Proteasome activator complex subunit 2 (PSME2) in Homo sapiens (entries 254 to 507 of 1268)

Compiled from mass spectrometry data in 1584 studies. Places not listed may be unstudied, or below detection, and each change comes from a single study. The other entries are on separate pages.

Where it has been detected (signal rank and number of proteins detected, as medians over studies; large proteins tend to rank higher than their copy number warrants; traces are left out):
HaCaT cells (Homo sapiens with Human alphaherpesvirus 1)	#570 of 5800 (1 study)
C1R cells	#360 of 2200 (1 study)
Tig120 fibroblasts	#440 of 3500 (1 study)
A673 cells	#580 of 5900 (2 studies, 510 to 650)
MCF7 cells	#490 of 4200 (37 studies, middle half 350 to 600)
HL-60 cells	#510 of 4600 (6 studies, 320 to 1600)
lymph node	#340 of 2000 (1 study)
Panc-1 cells	#560 of 5300 (7 studies, 360 to 1200)
red blood cells	#180 of 550 (7 studies, 120 to 220)
IMR-90 cells	#660 of 7500 (1 study)
RPMI-8226 cells	#530 of 4900 (3 studies, 360 to 600)
breast tumor	#440 of 3200 (9 studies, middle half 330 to 630)
KARPAS-45 cells	#440 of 3400 (1 study)
SIG-M5 cells	#590 of 5800 (1 study)
DKFZ-BT40 cells	#580 of 5600 (1 study)
acute myeloid leukemia cells	#510 of 4300 (1 study)
mesenchymal stem cells	#620 of 6300 (3 studies, 360 to 1100)
OCI cells	#420 of 2900 (1 study)
low-density neutrophils	#440 of 3200 (1 study)
DLD-1 cells	#510 of 4200 (8 studies, middle half 360 to 590)
BEAS-2B cells	#560 of 5100 (2 studies, 480 to 640)
KURAMOCHI cells	#560 of 5100 (1 study)
kidney tubular epithelial cells	#760 of 9200 (1 study)
pancreatic stellate cells	#410 of 2800 (2 studies, 390 to 440)
PL-21 cells	#600 of 5700 (1 study)
A549 cells (Homo sapiens with Severe acute respiratory syndrome coronavirus 2)	#510 of 4100 (4 studies, 440 to 610)
thyroid gland	#500 of 4000 (3 studies, 190 to 900)
ileal surface epithelium	#260 of 1100 (1 study)
hematopoietic stem cells	#470 of 3500 (1 study)
pancreatic tumor epithelium	#450 of 3200 (1 study)
C3A cells	#470 of 3400 (1 study)
AML cells	#620 of 6000 (3 studies, 100 to 1400)
AsPC-1 cells	#510 of 4000 (3 studies, 290 to 960)
SW620 cells	#580 of 5000 (6 studies, 440 to 1100)
PANC-1 and stellate cell co-culture	#380 of 2200 (1 study)
HFF-1 cells (Homo sapiens with Monkeypox virus)	#450 of 3000 (1 study)
KG-1 cells	#640 of 6000 (1 study)
prostate	#410 of 2500 (3 studies, 400 to 600)
iPSC-derived cardioids	#560 of 4600 (1 study)
Caco-2 cells	#560 of 4500 (7 studies, 240 to 1200)
SK-MEL-147 cells	#740 of 8000 (1 study)
MelJuSo cells	#590 of 5000 (2 studies, 580 to 600)
MEG-01 cells	#710 of 7300 (2 studies, 260 to 1200)
MUTZ-3 cells	#540 of 4200 (1 study)
hCMEC/D3 cells	#620 of 5500 (2 studies, 410 to 830)
melanoma	#710 of 7300 (3 studies, 580 to 770)
HMC3 cells	#750 of 8100 (2 studies, 390 to 1100)
dermal lymphatic endothelial cells	#570 of 4600 (1 study)
CHLA-266 cells	#440 of 2700 (1 study)
WPMY-1 cells	#460 of 3100 (1 study)
tumor pericytes	#630 of 5600 (1 study)
MOLM-13 cells	#590 of 4800 (4 studies, 480 to 690)
prostate tumor orthograft (Homo sapiens with Mus musculus)	#460 of 3000 (1 study)
podocytes	#440 of 2700 (2 studies, 300 to 570)
duodenum	#310 of 1300 (2 studies, 96 to 520)
MKN cells	#400 of 2200 (1 study)
RPTEC/TERT1 cells	#490 of 3300 (2 studies, 480 to 500)
THP-1 macrophages (Homo sapiens with Vaccinia virus)	#720 of 7200 (1 study)
urothelial tumor cells	#520 of 3700 (1 study)
liver sinusoidal endothelial cells	#710 of 6800 (1 study)
keratinocytes	#550 of 4100 (6 studies, 430 to 1000)
TEX cells	#700 of 6800 (1 study)
luminal progenitor cells	#660 of 5800 (1 study)
Hs68 cells	#290 of 1200 (1 study)
1BR3-hTERT cells	#740 of 7400 (1 study)
skin tumor	#510 of 3500 (2 studies, 280 to 740)
ovarian clear cell carcinoma cells	#680 of 6100 (1 study)
HFFF-TERT fibroblasts	#720 of 6900 (2 studies, 630 to 800)
NUGC cells	#410 of 2200 (1 study)
blood neutrophils	#540 of 3800 (9 studies, middle half 480 to 610)
C-28/I2 cells	#540 of 3800 (1 study)
SCC13 cells	#580 of 4400 (1 study)
lung	#480 of 3100 (11 studies, middle half 420 to 600)
glioblastoma cells	#620 of 5000 (6 studies, 340 to 830)
HPB-ALL cells	#500 of 3200 (1 study)
colon submucosa/wall	#480 of 3000 (1 study)
Huh7 xenograft tumor (Homo sapiens with Mus musculus)	#580 of 4400 (1 study)
iPSC-derived midbrain dopaminergic neurons	#720 of 6800 (2 studies, 690 to 760)
olfactory mucosa	#510 of 3300 (1 study)
endometrium	#560 of 4000 (1 study)
kidney cortex	#600 of 4600 (2 studies, 560 to 640)
iPSC-derived myoblasts	#670 of 5700 (1 study)
meibomian gland carcinoma cells	#540 of 3800 (1 study)
SK-MEL-2 cells	#720 of 6600 (1 study)
iPSC-derived midbrain progenitor cells	#720 of 6700 (1 study)
hepatocyte spheroids	#500 of 3200 (3 studies, 360 to 700)
right ventricle myocardium	#460 of 2600 (1 study)
H9 embryonic stem cells	#610 of 4600 (1 study)
air-liquid interface bronchial epithelial cultures (Homo sapiens with Rhinovirus C)	#390 of 1900 (1 study)
U-87 MG cells	#650 of 5200 (4 studies, 520 to 890)
LS174T cells	#620 of 4700 (2 studies, 610 to 630)
PeTa cells	#550 of 3700 (1 study)
colon organoids	#520 of 3300 (3 studies, 310 to 610)
surgical drain fluid	#380 of 1700 (1 study)
OCI-AML5 cells	#700 of 5900 (1 study)
KM12 cells	#680 of 5500 (2 studies, 500 to 860)
pelvis bone marrow	#680 of 5500 (1 study)
exocrine pancreas	#700 of 5800 (2 studies, 560 to 850)
Huh7 cells	#760 of 6900 (13 studies, middle half 550 to 920)
LM3 cells	#670 of 5300 (1 study)
HT-29 cells	#780 of 7100 (6 studies, 620 to 1600)
iPS cells	#570 of 3800 (4 studies, 520 to 1300)
hTERT-BJ-5ta fibroblasts	#450 of 2300 (1 study)
thoracic aorta	#760 of 6800 (1 study)
H441 cells	#820 of 7700 (2 studies, 420 to 1200)
A549 cells	#730 of 6200 (30 studies, middle half 460 to 870)
MDA-MB-231 cells	#610 of 4300 (38 studies, middle half 430 to 940)
gingival fibroblasts (Homo sapiens with Human alphaherpesvirus 1)	#680 of 5200 (1 study)
A375 cells	#700 of 5500 (15 studies, middle half 500 to 940)
rectal cancer	#590 of 4000 (1 study)
glomerulus	#360 of 1400 (5 studies, 310 to 740)
WM239A cells	#800 of 7200 (1 study)
SNU-387 cells	#750 of 6300 (2 studies, 530 to 970)
SEM cells	#860 of 8100 (1 study)
olfactory neuroepithelial cells	#520 of 2900 (1 study)
iPSC-derived microglia	#660 of 4800 (4 studies, 600 to 780)
granulosa cells	#600 of 4000 (4 studies, 410 to 840)
HFFF-TERT fibroblasts (Homo sapiens with Vaccinia virus)	#800 of 6900 (2 studies, 710 to 890)
ERα-CALUX cells	#660 of 4700 (1 study)
JHOC-5 cells	#800 of 6900 (2 studies, 750 to 840)
A549 cells (Homo sapiens with Human adenovirus C serotype 5)	#720 of 5600 (1 study)
nasal mucosa	#470 of 2400 (2 studies, 380 to 570)
cardiac organoids	#700 of 5200 (2 studies, 540 to 860)
SK-N-SH cells (Homo sapiens with West Nile virus)	#550 of 3200 (1 study)
SH-SY5Y cells	#820 of 7100 (16 studies, middle half 580 to 1100)
bone marrow mesenchymal progenitor cells	#570 of 3500 (1 study)
SW480 cells	#780 of 6500 (9 studies, middle half 510 to 1200)
VM-Cub-1 cells	#480 of 2400 (1 study)
HPNE cells	#690 of 4900 (1 study)
SK-N-SH cells (Homo sapiens with Japanese encephalitis virus)	#550 of 3200 (1 study)
EBC-1 cells	#690 of 5000 (2 studies, 680 to 700)
LOUCY cells	#600 of 3600 (1 study)
HCT-15 cells	#760 of 5900 (2 studies, 510 to 1000)
Calu-3 cells	#850 of 7400 (2 studies, 470 to 1200)
RKO cells	#720 of 5200 (9 studies, middle half 590 to 900)
hepatic progenitor cells	#580 of 3400 (1 study)
Caco-2 cells (Homo sapiens with Severe acute respiratory syndrome coronavirus 2)	#710 of 5100 (4 studies, 490 to 940)
SNU-475 cells	#320 of 1000 (1 study)
HCCLM3 cells	#770 of 5800 (1 study)
bronchial epithelial cells	#690 of 4600 (2 studies, 500 to 870)
SK-N-SH cells	#580 of 3300 (1 study)
endothelial colony forming cells	#930 of 8300 (1 study)
CHME3 cells	#630 of 3800 (1 study)
NIH:OVCAR-3 cells	#720 of 4900 (1 study)
cancer-associated fibroblasts	#840 of 6700 (2 studies, 460 to 1200)
synovial fibroblasts	#650 of 4100 (2 studies, 460 to 840)
urothelial tumoroids	#630 of 3800 (1 study)
SK-HEP-1 cells	#620 of 3600 (1 study)
semen	#360 of 1300 (2 studies, 310 to 410)
nasal secretions	#380 of 1400 (1 study)
Ewing sarcoma xenograft tumors (Homo sapiens with Mus musculus)	#770 of 5600 (1 study)
SUM159PT cells	#770 of 5600 (6 studies, 500 to 850)
22Rv1 cells	#730 of 5100 (9 studies, middle half 340 to 1200)
SK-N-SH cells (Homo sapiens with Severe acute respiratory syndrome coronavirus 2)	#700 of 4600 (1 study)
A431/CCKBR cells	#610 of 3500 (1 study)
NB1 cells	#950 of 8300 (2 studies, 780 to 1100)
vertebra bone marrow	#760 of 5400 (1 study)
SaOS-2 cells	#760 of 5400 (2 studies, 460 to 1100)
Huh7 cells (Homo sapiens with MERS coronavirus)	#860 of 6900 (1 study)
sonicate fluid	#540 of 2700 (1 study)
pancreas	#620 of 3600 (6 studies, 530 to 2200)
N/TERT keratinocytes	#720 of 4700 (1 study)
esophageal epithelium	#520 of 2500 (1 study)
neural progenitor cells	#790 of 5700 (5 studies, 520 to 1200)
Hs 766T cells	#510 of 2400 (2 studies, 370 to 660)
ovarian carcinoma	#700 of 4400 (1 study)
liver metastasis	#880 of 7000 (1 study)
dermal microvascular endothelial cells	#860 of 6700 (2 studies, 630 to 1100)
kidney	#550 of 2700 (10 studies, middle half 440 to 870)
UT-7 cells	#810 of 5900 (1 study)
skin fibroblasts	#670 of 4100 (9 studies, middle half 550 to 950)
OECM-1 cells	#860 of 6700 (1 study)
primary hepatocytes	#740 of 4900 (3 studies, 270 to 960)
intermediate monocytes	#680 of 4100 (1 study)
Burkitt lymphoma tumor	#740 of 4900 (1 study)
B-ALL cells	#450 of 1800 (1 study)
differentiated SH-SY5Y cells	#390 of 1300 (1 study)
prostate cancer cells	#970 of 8400 (2 studies, 880 to 1100)
HBEC3-KT cells	#720 of 4600 (1 study)
PL45 cells	#530 of 2500 (1 study)
GP2d cells	#840 of 6200 (1 study)
U2OS cells	#750 of 5000 (19 studies, middle half 430 to 980)
pleura	#790 of 5500 (1 study)
thyroid	#470 of 1900 (3 studies, 440 to 1400)
fibroblastic foci	#480 of 2000 (2 studies, 37 to 920)
LNCaP AI cells	#880 of 6700 (1 study)
COR-L24 cells	#990 of 8500 (1 study)
BeWo b30 cells	#680 of 4000 (1 study)
SKOV3-IP1 cells	#850 of 6300 (1 study)
HepaRG cells	#510 of 2200 (3 studies, 460 to 750)
AGS cells	#780 of 5300 (3 studies, 590 to 1000)
RC-K8 cells	#960 of 7800 (1 study)
seminal plasma	#300 of 780 (1 study)
BLM cells	#950 of 7700 (1 study)
B cells	#590 of 2900 (3 studies, 360 to 600)
tumor	#870 of 6200 (1 study)
HEL92.1.7 cells	#840 of 5800 (1 study)
left atrium	#800 of 5300 (1 study)
coronary artery smooth muscle cells	#660 of 3600 (2 studies, 560 to 760)
LPS141 cells	#900 of 6600 (1 study)
MIA PaCa-2 cells	#780 of 5000 (12 studies, middle half 630 to 1300)
adipose tissue mast cells	#600 of 3000 (1 study)
umbilical vein endothelial cells	#710 of 4100 (6 studies, 200 to 1100)
SNU-C5 cells (Homo sapiens with Escherichia coli)	#1100 of 9100 (1 study)
dermal fibroblasts	#810 of 5300 (10 studies, middle half 530 to 1000)
H1944 cells	#580 of 2700 (1 study)
SNU-C5 cells	#1000 of 8000 (1 study)
bone marrow stromal stem cells	#680 of 3700 (1 study)
3D intestinal model (Homo sapiens with Entamoeba histolytica)	#400 of 1200 (1 study)
HCT116 cells	#820 of 5300 (33 studies, middle half 580 to 1100)
tear fluid and conjunctival cells	#380 of 1100 (1 study)
iPSC-derived cardiomyocytes	#770 of 4600 (8 studies, middle half 620 to 950)
HFFF2 cells	#930 of 6700 (1 study)
gingiva	#430 of 1400 (1 study)
Kasumi-1 cells	#770 of 4500 (3 studies, 740 to 880)
HT-1080 cells	#810 of 5000 (5 studies, 200 to 1500)
EGI-1 cells	#880 of 5800 (1 study)
left ventricle myocardium	#590 of 2700 (3 studies, 440 to 630)
fibroblasts (Homo sapiens with human cytomegalovirus)	#940 of 6600 (1 study)
U1 cells (Homo sapiens with Human immunodeficiency virus 1)	#920 of 6400 (1 study)
1321N1 cells	#1200 of 11000 (1 study)
U251 cells	#850 of 5400 (3 studies, 690 to 1500)
osteosarcoma cells	#980 of 7100 (1 study)
dermis	#580 of 2500 (2 studies, 410 to 750)
SNU-423 cells	#940 of 6600 (1 study)
Huh-7 Lunet cells	#600 of 2700 (1 study)
buccal epithelial cells	#250 of 440 (1 study)
skull bone marrow	#770 of 4300 (1 study)
SW1710 cells	#590 of 2500 (1 study)
coronary artery endothelial cells	#730 of 3900 (4 studies, 550 to 1300)
skin mast cells	#630 of 2900 (1 study)
HUVEC	#910 of 6000 (7 studies, 370 to 1600)
HFFF-TERT fibroblasts (Homo sapiens with human cytomegalovirus)	#890 of 5800 (1 study)
epidermal keratinocytes	#600 of 2600 (2 studies, 290 to 900)
VCaP cells	#940 of 6300 (2 studies, 850 to 1000)
HFF-1 cells (Homo sapiens with Human betaherpesvirus 5)	#840 of 5100 (1 study)
fibroblasts (Homo sapiens with Murine respirovirus)	#1000 of 7300 (1 study)
intestine	#550 of 2200 (1 study)
RPE1 cells	#650 of 3000 (6 studies, 260 to 1600)
platelets	#670 of 3100 (7 studies, 340 to 1400)
MCF10A cells	#810 of 4500 (10 studies, middle half 660 to 970)
pancreatic stroma	#540 of 2000 (1 study)
esophagus	#630 of 2800 (6 studies, 310 to 760)
lymph node perfusate	#460 of 1500 (1 study)
HBLAK cells	#590 of 2400 (1 study)
neuroepithelial stem cells	#680 of 3200 (1 study)
placenta	#480 of 1600 (3 studies, 410 to 790)
A549-ACE2 cells (Homo sapiens with Severe acute respiratory syndrome-related coronavirus)	#910 of 5700 (1 study)
visceral adipose tissue	#570 of 2300 (3 studies, 570 to 840)
RD cells (Homo sapiens with Enterovirus A71)	#620 of 2600 (1 study)
bronchial epithelial cells (Homo sapiens with Severe acute respiratory syndrome-related coronavirus)	#890 of 5400 (1 study)
cultured breast cell line	#1000 of 6900 (1 study)
SCC-25 cells	#690 of 3300 (1 study)
iPSC-derived astrocytes (Homo sapiens with JC polyomavirus)	#1100 of 7600 (1 study)